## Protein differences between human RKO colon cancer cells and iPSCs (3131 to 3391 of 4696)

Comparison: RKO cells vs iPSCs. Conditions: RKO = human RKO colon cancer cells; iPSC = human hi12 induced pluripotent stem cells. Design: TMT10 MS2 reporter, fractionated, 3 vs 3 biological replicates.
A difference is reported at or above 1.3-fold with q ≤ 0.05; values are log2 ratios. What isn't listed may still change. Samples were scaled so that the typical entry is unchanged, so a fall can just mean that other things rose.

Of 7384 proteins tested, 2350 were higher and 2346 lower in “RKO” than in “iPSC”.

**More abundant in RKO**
- MCL1, Induced myeloid leukemia cell differentiation protein Mcl-1 [+0.7, q=1e-05]
- VAMP2, Vesicle-associated membrane protein 2 [+0.7, q=0.002]
- FBXO7, F-box only protein 7 [+0.7, q=9e-05]
- RPN2, Dolichyl-diphosphooligosaccharide--protein glycosyltransferase subunit 2 [+0.7, q=7e-08]
- SYPL1, Synaptophysin-like protein 1 [+0.7, q=0.004]
- FAM111B, Serine protease FAM111B [+0.7, q=4e-08]
- GTPBP3, 5-taurinomethyluridine-[tRNA] synthase subunit GTPB3, mitochondrial [+0.7, q=0.0002]
- VAPA, Vesicle-associated membrane protein-associated protein A [+0.7, q=6e-07]
- FHOD1, FH1/FH2 domain-containing protein 1 [+0.7, q=4e-08]
- RABEP2, Rab GTPase-binding effector protein 2 [+0.7, q=4e-08]
- VEZT, Vezatin [+0.7, q=7e-06]
- PARP14, Protein mono-ADP-ribosyltransferase PARP14 [+0.7, q=3e-08]
- MOB2, MOB kinase activator 2 [+0.7, q=3e-06]
- ESD, S-formylglutathione hydrolase [+0.7, q=2e-07]
- DDRGK1, DDRGK domain-containing protein 1 [+0.7, q=5e-07]
- TFB1M, Dimethyladenosine transferase 1, mitochondrial [+0.7, q=2e-05]
- SSX2IP, Afadin- and alpha-actinin-binding protein [+0.7, q=0.0002]
- GBF1, Golgi-specific brefeldin A-resistance guanine nucleotide exchange factor 1 [+0.7, q=3e-08]
- NADSYN1, Glutamine-dependent NAD(+) synthetase [+0.7, q=7e-06]
- MRPL40, Large ribosomal subunit protein mL40 [+0.7, q=2e-05]
- MRRF, Ribosome-recycling factor, mitochondrial [+0.7, q=3e-07]
- TOMM5, Mitochondrial import receptor subunit TOM5 homolog [+0.7, q=0.006]
- HSP90AA1, Heat shock protein HSP 90-alpha [+0.7, q=4e-08]
- DGLUCY, D-glutamate cyclase, mitochondrial [+0.7, q=2e-06]
- MAX, Protein max [+0.7, q=2e-06]
- CERCAM, Inactive glycosyltransferase 25 family member 3 [+0.7, q=0.02]
- STX8, Syntaxin-8 [+0.7, q=3e-07]
- PTPN11, Tyrosine-protein phosphatase non-receptor type 11 [+0.7, q=6e-08]
- ZNF598, E3 ubiquitin-protein ligase ZNF598 [+0.7, q=4e-08]
- KIF3A, Kinesin-like protein KIF3A [+0.7, q=9e-08]
- FIBP, Acidic fibroblast growth factor intracellular-binding protein [+0.7, q=3e-07]
- MON1B, Vacuolar fusion protein MON1 homolog B [+0.7, q=6e-06]
- PFDN2, Prefoldin subunit 2 [+0.7, q=3e-08]
- ELL, RNA polymerase II elongation factor ELL [+0.7, q=2e-07]
- NEIL2, Endonuclease 8-like 2 [+0.7, q=1e-05]
- FBXW11, F-box/WD repeat-containing protein 11 [+0.7, q=1e-05]
- CDC37, Hsp90 co-chaperone Cdc37 [+0.7, q=4e-08]
- DNPEP, Aspartyl aminopeptidase [+0.7, q=3e-07]
- CADM1, Cell adhesion molecule 1 [+0.7, q=5e-05]
- CAMK2D, Calcium/calmodulin-dependent protein kinase type II subunit delta [+0.7, q=1e-05]
- MRPL50, Large ribosomal subunit protein mL50 [+0.7, q=2e-06]
- NT5C3A, Cytosolic 5'-nucleotidase 3A [+0.7, q=4e-08]
- CCDC50, Coiled-coil domain-containing protein 50 [+0.7, q=1e-07]
- DLST, Dihydrolipoyllysine-residue succinyltransferase component of 2-oxoglutarate dehydrogenase complex, mitochondrial [+0.7, q=1e-07]
- PAK2, Serine/threonine-protein kinase PAK 2 [+0.7, q=1e-07]
- VPS26B, Vacuolar protein sorting-associated protein 26B [+0.7, q=8e-06]
- SCARB2, Lysosome membrane protein 2 [+0.7, q=1e-05]
- PLEC, Plectin [+0.7, q=4e-08]
- MYCBP2, E3 ubiquitin-protein ligase MYCBP2 [+0.7, q=4e-08]
- INO80E, INO80 complex subunit E [+0.7, q=9e-05]
- CWC25, Pre-mRNA-splicing factor CWC25 homolog [+0.7, q=4e-08]
- TSPAN31, Tetraspanin-31 [+0.7, q=0.0008]
- PSMB2, Proteasome subunit beta type-2 [+0.7, q=1e-07]
- FH, Fumarate hydratase, mitochondrial [+0.7, q=4e-08]
- IFT25, Intraflagellar transport protein 25 homolog [+0.7, q=3e-06]
- MCRIP2, MAPK regulated corepressor interacting protein 2 [+0.7, q=0.0002]
- SRXN1, Sulfiredoxin-1 [+0.7, q=0.0001]
- DCAF5, DDB1- and CUL4-associated factor 5 [+0.7, q=3e-05]
- ORMDL3, ORM1-like protein 3 [+0.7, q=0.0001]
- CTCF, Transcriptional repressor CTCF [+0.7, q=1e-07]
- DCTN1, Dynactin subunit 1 [+0.7, q=5e-08]
- AK3, GTP:AMP phosphotransferase AK3, mitochondrial [+0.7, q=3e-07]
- TOP1MT, DNA topoisomerase I, mitochondrial [+0.6, q=3e-05]
- PHETA2, Sesquipedalian-2 [+0.6, q=8e-05]
- NKTR, NK-tumor recognition protein [+0.6, q=1e-07]
- DDX49, Probable ATP-dependent RNA helicase DDX49 [+0.6, q=7e-07]
- PLK4, Serine/threonine-protein kinase PLK4 [+0.6, q=0.001]
- MED8, Mediator of RNA polymerase II transcription subunit 8 [+0.6, q=0.0001]
- SLC35E1, Solute carrier family 35 member E1 [+0.6, q=0.0004]
- PGAM5, Serine/threonine-protein phosphatase PGAM5, mitochondrial [+0.6, q=5e-08]
- PPP6R2, Serine/threonine-protein phosphatase 6 regulatory subunit 2 [+0.6, q=3e-07]
- SERINC1, Serine incorporator 1 [+0.6, q=3e-05]
- RRM2B, Ribonucleoside-diphosphate reductase subunit M2 B [+0.6, q=2e-07]
- TRMT6, tRNA (adenine(58)-N(1))-methyltransferase non-catalytic subunit TRM6 [+0.6, q=5e-08]
- CUTA, Protein CutA [+0.6, q=4e-06]
- RABGAP1, Rab GTPase-activating protein 1 [+0.6, q=5e-08]
- URB2, Unhealthy ribosome biogenesis protein 2 homolog [+0.6, q=2e-07]
- MBD1, Methyl-CpG-binding domain protein 1 [+0.6, q=9e-06]
- SYNGR2, Synaptogyrin-2 [+0.6, q=4e-06]
- PDXP, Chronophin [+0.6, q=0.0004]
- DGCR2, Integral membrane protein DGCR2/IDD [+0.6, q=0.006]
- TPI1, Triosephosphate isomerase [+0.6, q=3e-07]
- PPIH, Peptidyl-prolyl cis-trans isomerase H [+0.6, q=1e-06]
- WIZ, Protein Wiz [+0.6, q=8e-08]
- TYW1B/TYW1, S-adenosyl-L-methionine-dependent tRNA 4-demethylwyosine synthase TYW1B [+0.6, q=5e-06]
- STK39, STE20/SPS1-related proline-alanine-rich protein kinase [+0.6, q=1e-06]
- ZFYVE19, Abscission/NoCut checkpoint regulator [+0.6, q=9e-07]
- STX4, Syntaxin-4 [+0.6, q=1e-07]
- SLC25A19, Mitochondrial thiamine pyrophosphate carrier [+0.6, q=2e-06]
- IFRD2, Interferon-related developmental regulator 2 [+0.6, q=8e-05]
- MIDEAS, Mitotic deacetylase-associated SANT domain protein [+0.6, q=0.0005]
- CASC3, Protein CASC3 [+0.6, q=5e-06]
- MRPS18B, Small ribosomal subunit protein mS40 [+0.6, q=7e-05]
- ARID2, AT-rich interactive domain-containing protein 2 [+0.6, q=4e-08]
- GOLGA4, Golgin subfamily A member 4 [+0.6, q=5e-08]
- RNF168, E3 ubiquitin-protein ligase RNF168 [+0.6, q=0.0009]
- WARS1, Tryptophan--tRNA ligase, cytoplasmic [+0.6, q=5e-08]
- CLPX, ATP-dependent clpX-like chaperone, mitochondrial [+0.6, q=5e-08]
- NELFE, Negative elongation factor E [+0.6, q=5e-08]
- SUB1, Activated RNA polymerase II transcriptional coactivator p15 [+0.6, q=5e-08]
- PLA2G4A, Cytosolic phospholipase A2 [+0.6, q=4e-05]
- PIEZO1, Piezo-type mechanosensitive ion channel component 1 [+0.6, q=0.0006]
- LSM2, U6 snRNA-associated Sm-like protein LSm2 [+0.6, q=5e-07]
- CD55, Complement decay-accelerating factor [+0.6, q=9e-07]
- NCKAP1, Nck-associated protein 1 [+0.6, q=6e-08]
- IQGAP1, Ras GTPase-activating-like protein IQGAP1 [+0.6, q=6e-08]
- UQCC1, Ubiquinol-cytochrome c reductase complex assembly factor 1 [+0.6, q=0.0002]
- CSNK2A2, Casein kinase II subunit alpha' [+0.6, q=5e-08]
- BAIAP2, BAR/IMD domain-containing adapter protein 2 [+0.6, q=5e-08]
- COG3, Conserved oligomeric Golgi complex subunit 3 [+0.6, q=4e-06]
- UFD1, Ubiquitin recognition factor in ER-associated degradation protein 1 [+0.6, q=2e-07]
- EPS15L1, Epidermal growth factor receptor substrate 15-like 1 [+0.6, q=6e-08]
- MYL12A/MYL12B, Myosin regulatory light chain 12A [+0.6, q=1e-06]
- CRTC3, CREB-regulated transcription coactivator 3 [+0.6, q=6e-05]
- FECH, Ferrochelatase, mitochondrial [+0.6, q=1e-06]
- PRKRIP1, PRKR-interacting protein 1 [+0.6, q=3e-06]
- LRRC8A, Volume-regulated anion channel subunit LRRC8A [+0.6, q=3e-06]
- SNX8, Sorting nexin-8 [+0.6, q=4e-06]
- GNPAT, Dihydroxyacetone phosphate acyltransferase [+0.6, q=1e-06]
- NSF, Vesicle-fusing ATPase [+0.6, q=6e-08]
- GCN1, Stalled ribosome sensor GCN1 [+0.6, q=5e-08]
- SBSPON, Somatomedin-B and thrombospondin type-1 domain-containing protein [+0.6, q=0.001]
- HMOX2, Heme oxygenase 2 [+0.6, q=5e-08]
- DGKA, Diacylglycerol kinase alpha [+0.6, q=3e-06]
- MTIF3, Translation initiation factor IF-3, mitochondrial [+0.6, q=0.0001]
- BANF1, Barrier-to-autointegration factor [+0.6, q=3e-06]
- ACBD3, Golgi resident protein GCP60 [+0.6, q=2e-07]
- TUT7, Terminal uridylyltransferase 7 [+0.6, q=6e-08]
- STAT2, Signal transducer and activator of transcription 2 [+0.6, q=2e-06]
- GEMIN5, Gem-associated protein 5 [+0.6, q=2e-07]
- SCAPER, S phase cyclin A-associated protein in the endoplasmic reticulum [+0.6, q=7e-06]

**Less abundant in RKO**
- SIPA1, Signal-induced proliferation-associated protein 1 [-0.7, q=4e-06]
- ZNF574, Zinc finger protein 574 [-0.7, q=8e-05]
- AIF1L, Allograft inflammatory factor 1-like [-0.7, q=2e-08]
- RAB3B, Ras-related protein Rab-3B [-0.7, q=4e-07]
- RPL37, Large ribosomal subunit protein eL37 [-0.7, q=5e-05]
- RHOT2, Mitochondrial Rho GTPase 2 [-0.7, q=6e-06]
- HNRNPL, Heterogeneous nuclear ribonucleoprotein L [-0.7, q=2e-08]
- SENP2, Sentrin-specific protease 2 [-0.7, q=0.002]
- ZC3HC1, Zinc finger C3HC-type protein 1 [-0.7, q=4e-08]
- UPF3A, Regulator of nonsense transcripts 3A [-0.7, q=8e-05]
- GSPT2, Eukaryotic peptide chain release factor GTP-binding subunit ERF3B [-0.7, q=0.0002]
- ANAPC7, Anaphase-promoting complex subunit 7 [-0.7, q=9e-08]
- FUT11, GDP-fucose protein O-fucosyltransferase 4 [-0.7, q=0.003]
- PHF12, PHD finger protein 12 [-0.7, q=1e-05]
- SNRPN, Small nuclear ribonucleoprotein-associated protein N [-0.7, q=4e-08]
- NRDC, Nardilysin [-0.7, q=2e-08]
- RHBDD3, Rhomboid domain-containing protein 3 [-0.7, q=0.0002]
- DDX17, Probable ATP-dependent RNA helicase DDX17 [-0.7, q=2e-08]
- TRAPPC6B, Trafficking protein particle complex subunit 6B [-0.7, q=9e-06]
- NDUFB10, NADH dehydrogenase [ubiquinone] 1 beta subcomplex subunit 10 [-0.7, q=3e-07]
- ZNF773/ZNF419/ZNF594, Zinc finger protein 773 [-0.7, q=0.0002]
- EMSY, BRCA2-interacting transcriptional repressor EMSY [-0.7, q=0.001]
- SMAD3, Mothers against decapentaplegic homolog 3 [-0.7, q=2e-06]
- WDR62, WD repeat-containing protein 62 [-0.7, q=8e-08]
- NECTIN1, Nectin-1 [-0.7, q=0.0001]
- NIF3L1, NIF3-like protein 1 [-0.7, q=2e-08]
- OGFOD2, 2-oxoglutarate and iron-dependent oxygenase domain-containing protein 2 [-0.7, q=0.001]
- ARL2, ADP-ribosylation factor-like protein 2 [-0.7, q=1e-06]
- SRBD1, S1 RNA-binding domain-containing protein 1 [-0.7, q=7e-07]
- PHACTR4, Phosphatase and actin regulator 4 [-0.7, q=4e-08]
- LIN7C, Protein lin-7 homolog C [-0.7, q=8e-08]
- PAN2, PAN2-PAN3 deadenylation complex catalytic subunit PAN2 [-0.7, q=5e-05]
- PPIA, Peptidyl-prolyl cis-trans isomerase A [-0.7, q=0.0001]
- LYSMD1, LysM and putative peptidoglycan-binding domain-containing protein 1 [-0.7, q=0.0005]
- IMPACT, Protein IMPACT [-0.7, q=0.005]
- ANKRD11, Ankyrin repeat domain-containing protein 11 [-0.7, q=3e-07]
- PAICS, Bifunctional phosphoribosylaminoimidazole carboxylase/phosphoribosylaminoimidazole succinocarboxamide synthetase [-0.7, q=2e-08]
- WDR19, WD repeat-containing protein 19 [-0.7, q=0.008]
- VPS37A, Vacuolar protein sorting-associated protein 37A [-0.7, q=4e-05]
- MACF1, Microtubule actin crosslinking factor 1 [-0.7, q=2e-08]
- XPC, DNA repair protein complementing XP-C cells [-0.7, q=4e-07]
- TRAPPC8, Trafficking protein particle complex subunit 8 [-0.7, q=6e-07]
- STXBP4, Syntaxin-binding protein 4 [-0.7, q=3e-07]
- PPP3CA, Protein phosphatase 3 catalytic subunit alpha [-0.7, q=1e-07]
- ERMP1, Endoplasmic reticulum metallopeptidase 1 [-0.7, q=3e-05]
- GSKIP, GSK3B-interacting protein [-0.7, q=7e-05]
- PDHX, Pyruvate dehydrogenase protein X component, mitochondrial [-0.7, q=4e-08]
- TRIM5, Tripartite motif-containing protein 5 [-0.7, q=0.0001]
- FBXO5, F-box only protein 5 [-0.7, q=5e-07]
- ARB2A, Cotranscriptional regulator ARB2A [-0.7, q=0.0002]
- VPS51, Vacuolar protein sorting-associated protein 51 homolog [-0.7, q=7e-06]
- NOMO3, BOS complex subunit NOMO3 [-0.7, q=2e-08]
- CNTLN, Centlein [-0.7, q=0.0004]
- MTX1, Metaxin-1 [-0.7, q=3e-07]
- FANCA, Fanconi anemia group A protein [-0.7, q=0.0002]
- RER1, Protein RER1 [-0.7, q=2e-06]
- TGM2, Protein-glutamine gamma-glutamyltransferase 2 [-0.7, q=0.0002]
- DPY30, Protein dpy-30 homolog [-0.7, q=9e-06]
- SLC30A5, Proton-coupled zinc antiporter SLC30A5 [-0.7, q=0.02]
- MINPP1, Multiple inositol polyphosphate phosphatase 1 [-0.7, q=1e-07]
- SFPQ, Splicing factor, proline- and glutamine-rich [-0.7, q=3e-08]
- WDFY2, WD repeat and FYVE domain-containing protein 2 [-0.7, q=3e-05]
- RPS15, Small ribosomal subunit protein uS19 [-0.7, q=7e-06]
- RPL24, Large ribosomal subunit protein eL24 [-0.7, q=3e-08]
- THOC7, THO complex subunit 7 [-0.7, q=4e-08]
- HERC1, Probable E3 ubiquitin-protein ligase HERC1 [-0.7, q=3e-05]
- RBM25, RNA-binding protein 25 [-0.7, q=2e-08]
- SIGIRR, Single Ig IL-1-related receptor [-0.7, q=0.0008]
- TRIT1, tRNA dimethylallyltransferase [-0.7, q=7e-07]
- SNX33, Sorting nexin-33 [-0.7, q=0.0001]
- RNF213, E3 ubiquitin-protein ligase RNF213 [-0.7, q=3e-08]
- TMCO6, Transmembrane and coiled-coil domain-containing protein 6 [-0.7, q=0.0005]
- ACOT7, Cytosolic acyl coenzyme A thioester hydrolase [-0.7, q=5e-06]
- GOLPH3, Golgi phosphoprotein 3 [-0.7, q=1e-07]
- RASSF3, Ras association domain-containing protein 3 [-0.7, q=2e-06]
- SEC23B, Protein transport protein Sec23B [-0.7, q=3e-08]
- MBD4, Methyl-CpG-binding domain protein 4 [-0.7, q=7e-07]
- SNX5, Sorting nexin-5 [-0.7, q=4e-08]
- CHMP2B, Charged multivesicular body protein 2b [-0.7, q=3e-07]
- S100A9, Protein S100-A9 [-0.7, q=0.004]
- PRKCQ, Protein kinase C theta type [-0.7, q=4e-06]
- UBE2C, Ubiquitin-conjugating enzyme E2 C [-0.7, q=2e-07]
- RPS15A, Small ribosomal subunit protein uS8 [-0.7, q=1e-07]
- ZCCHC9, Zinc finger CCHC domain-containing protein 9 [-0.7, q=9e-05]
- FER, Tyrosine-protein kinase Fer [-0.7, q=2e-05]
- UBN1, Ubinuclein-1 [-0.7, q=6e-05]
- SLC44A1, Choline transporter-like protein 1 [-0.7, q=9e-06]
- EPB41L5, Band 4.1-like protein 5 [-0.7, q=3e-06]
- BAX, Apoptosis regulator BAX [-0.7, q=3e-08]
- CCDC91, Coiled-coil domain-containing protein 91 [-0.7, q=1e-07]
- PRRC1, Protein PRRC1 [-0.7, q=4e-07]
- IGSF3, Immunoglobulin superfamily member 3 [-0.7, q=3e-06]
- DMXL1, DmX-like protein 1 [-0.7, q=2e-06]
- SEPTIN10, Septin-10 [-0.7, q=3e-07]
- POGLUT2, Protein O-glucosyltransferase 2 [-0.7, q=5e-08]
- CTR9, RNA polymerase-associated protein CTR9 homolog [-0.7, q=3e-08]
- ERG28, Ergosterol biosynthetic protein 28 homolog [-0.7, q=0.003]
- TJP1, Tight junction protein 1 [-0.7, q=4e-08]
- DHX57, Putative ATP-dependent RNA helicase DHX57 [-0.7, q=3e-08]
- UGGT1, UDP-glucose:glycoprotein glucosyltransferase 1 [-0.7, q=3e-08]
- STAT5A, Signal transducer and activator of transcription 5A [-0.7, q=2e-07]
- ATXN3, Ataxin-3 [-0.7, q=1e-06]
- FHL3, Four and a half LIM domains protein 3 [-0.7, q=6e-07]
- SPIN1, Spindlin-1 [-0.7, q=1e-07]
- NT5C2, Cytosolic purine 5'-nucleotidase [-0.7, q=1e-07]
- CPD, Carboxypeptidase D [-0.7, q=4e-08]
- DHDDS, Dehydrodolichyl diphosphate synthase complex subunit DHDDS [-0.7, q=9e-06]
- AARSD1, Alanyl-tRNA editing protein Aarsd1 [-0.7, q=2e-07]
- TSPAN6, Tetraspanin-6 [-0.7, q=4e-06]
- DLAT, Dihydrolipoyllysine-residue acetyltransferase component of pyruvate dehydrogenase complex, mitochondrial [-0.7, q=6e-05]
- WRAP53, Telomerase Cajal body protein 1 [-0.7, q=3e-06]
- WDR24, GATOR2 complex protein WDR24 [-0.7, q=2e-05]
- MSRB2, Methionine-R-sulfoxide reductase B2, mitochondrial [-0.7, q=0.007]
- SHARPIN, Sharpin [-0.7, q=5e-06]
- IWS1, Protein IWS1 homolog [-0.7, q=4e-08]
- HKDC1, Hexokinase HKDC1 [-0.7, q=0.02]
- HNRNPH3, Heterogeneous nuclear ribonucleoprotein H3 [-0.7, q=6e-08]
- SETD1A, Histone-lysine N-methyltransferase SETD1A [-0.7, q=8e-07]
- DLG1, Disks large homolog 1 [-0.7, q=3e-08]
- CWC27, Spliceosome-associated protein CWC27 homolog [-0.7, q=4e-08]
- RECQL4, ATP-dependent DNA helicase Q4 [-0.7, q=7e-05]
- TTLL12, Tubulin--tyrosine ligase-like protein 12 [-0.7, q=4e-08]
- USP13, Ubiquitin carboxyl-terminal hydrolase 13 [-0.7, q=6e-07]
- EP400, E1A-binding protein p400 [-0.7, q=8e-08]
- DAGLB, Diacylglycerol lipase-beta [-0.7, q=2e-05]
- NUP35, Nucleoporin NUP35 [-0.7, q=3e-07]
- SNX15, Sorting nexin-15 [-0.7, q=9e-06]
- SLC25A13, Electrogenic aspartate/glutamate antiporter SLC25A13, mitochondrial [-0.7, q=2e-07]
- POLD2, DNA polymerase delta subunit 2 [-0.7, q=9e-07]
- MED22, Mediator of RNA polymerase II transcription subunit 22 [-0.7, q=4e-06]